Saccharomyces cerevisiae RPA190, DNA-directed RNA polymerase I subunit RPA190 [P10964]

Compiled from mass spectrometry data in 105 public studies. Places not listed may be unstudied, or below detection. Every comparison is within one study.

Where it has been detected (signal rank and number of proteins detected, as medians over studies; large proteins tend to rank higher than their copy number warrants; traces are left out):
  cultured cells; no. 450 of 3000 (85 studies, middle half 290 to 670)
  meiotic cells; no. 710 of 2600 (1 study)
  colonies; no. 780 of 2500 (1 study)

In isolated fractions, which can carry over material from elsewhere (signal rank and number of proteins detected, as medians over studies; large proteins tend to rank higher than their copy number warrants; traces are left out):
  cultured cells, chromatin; no. 6 of 4300 (2 studies, 5 to 6)
  cultured cells, crude membranes; no. 40 of 3500 (1 study)
  cultured cells, pellet fraction (high molecular weight complexes); no. 58 of 830 (1 study)
  cultured cells, insoluble fraction; no. 180 of 3000 (2 studies)
  cultured cells, carbonate-washed membranes; no. 190 of 2900 (1 study)
  cultured cells, nucleus; no. 210 of 3400 (2 studies, 15 to 400)
  cultured cells, 24,000 g pellet; no. 210 of 3400 (1 study)
  cultured cells, 78,000 g pellet; no. 220 of 2800 (1 study)
  cultured cells, 12,000 g pellet; no. 260 of 3600 (1 study)
  cultured cells, size-exclusion fraction 5 (high molecular weight); no. 110 of 610 (1 study)
  cultured cells, size-exclusion fraction 6 (high molecular weight); no. 120 of 580 (1 study)
  cultured cells, vacuoles; no. 180 of 1200 (2 studies, 160 to 190)
  cultured cells, ribosomes; no. 260 of 1900 (1 study)
  cultured cells, 6,000 g pellet; no. 400 of 4000 (1 study)
  cultured cells, soluble fraction; no. 340 of 2700 (3 studies, 320 to 340)
  cultured cells, heavy polysome fraction F5; no. 180 of 680 (1 study)
  cultured cells, polysome fraction F2 (disomes); no. 220 of 920 (1 study)
  cultured cells, polysome fraction F4; no. 220 of 810 (1 study)
  cultured cells, monosome fraction F1; no. 260 of 1000 (1 study)
  cultured cells, mitochondria; no. 550 of 3500 (2 studies, 120 to 980)
  cultured cells, ER membranes, Rtn1 immunoisolation; no. 500 of 2300 (1 study)
  cultured cells, cytosol; no. 550 of 2600 (1 study)
  cultured cells, 1,000 g pellet; no. 740 of 3900 (1 study)
  cultured cells, 3,000 g pellet; no. 850 of 3900 (1 study)

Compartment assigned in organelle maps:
  nucleus; yeast cells

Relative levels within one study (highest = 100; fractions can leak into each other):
  fractions of cultured cells: crude membranes 100, whole 92, ER membranes, Rtn1 immunoisolation 79, carbonate-washed membranes 44
  fractions of cultured cells: 100 kDa filter retentate 100, 30 kDa filter retentate 11, 50 kDa filter retentate 11
  fractions of cultured cells: 78,000 g pellet 100, 24,000 g pellet 97, 12,000 g pellet 80, 6,000 g pellet 58, down to 3,000 g pellet 28

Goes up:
  Saccharomyces cerevisiae cells; 2 h recovery vs YPE growth, wild type: 1.7x (n=3)

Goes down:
  wild-type Saccharomyces cerevisiae cells grown in SCD medium; tunicamycin (4 h) vs untreated: 1.7x (n=4)
  BY4741 yeast cells; NatB catalytic subunit (naa20) knockout vs wild type, both in synthetic complete medium at 30 °C: 2.1x (n=4)
  Saccharomyces cerevisiae cells grown in synthetic complete glucose medium; ups1Δ vs wild type: 1.6x (n=4)
  chromatin fraction of alpha-factor G1-arrested Saccharomyces cerevisiae cells; Zeocin vs untreated, in wild-type cells: 2.8x (n=3)
  whole-cell extract of alpha-factor G1-arrested Saccharomyces cerevisiae cells; Zeocin vs untreated, in wild-type cells: 1.5x (n=3)
  Saccharomyces cerevisiae cells; 37 °C for 60 min vs 25 °C, Hsf1-depleted Msn2/4-deleted cells: 1.7x (n=3)
  whole-cell homogenate of Saccharomyces cerevisiae (strain SSY122) cells grown in SCD medium; 2 ug/ml tunicamycin (3 h) vs untreated: 1.7x (n=3)
  Saccharomyces cerevisiae cells; ethanol vs glucose as carbon source, wild type: 2.2x (n=4)

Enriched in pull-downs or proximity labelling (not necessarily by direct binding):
  anti-myc immunoprecipitates from Saccharomyces cerevisiae cells; Nhp2-myc pull-down vs control pull-down: 2.4x (n=3)
  TAP-tag purifications from Saccharomyces cerevisiae cells vs total protein extract of Saccharomyces cerevisiae cells; Dhh1-TAP pull-down vs total extract: 11x (n=3)
  Saccharomyces cerevisiae eIF2A-TAP strain with catalytic-dead Xrn1 (D206A), grown in YPGlu medium; eIF2A-TAP pull-down vs total lysate input: 2.2x (n=6)

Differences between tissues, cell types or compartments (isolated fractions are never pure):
  high-speed sedimentation fractions of cross-linked lysate of Saccharomyces cerevisiae cells expressing Myc-tagged Tpk3; pellet vs supernatant fraction, unstressed: 19x higher (n=3)
  Saccharomyces cerevisiae cells expressing Elo3 bait grown in SCD complete medium; Elo3-isolated ER membranes vs whole cell lysate: 2.6x lower (n=3)
  Saccharomyces cerevisiae cells expressing Rtn1 bait grown in SCD complete medium; Rtn1-isolated ER membranes vs whole cell lysate: 2.5x lower (n=3)

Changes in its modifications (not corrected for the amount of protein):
  S1431 phosphorylation (P10964): Saccharomyces cerevisiae wild-type cells grown in synthetic dextrose complete medium; nitrogen starvation vs exponential growth, wild type: 2x lower (n=6)
  S889 phosphorylation (P10964): Saccharomyces cerevisiae cells grown in SD medium; heat shock vs exponential growth, both untreated: quantified only in heat shock untreated (n=3)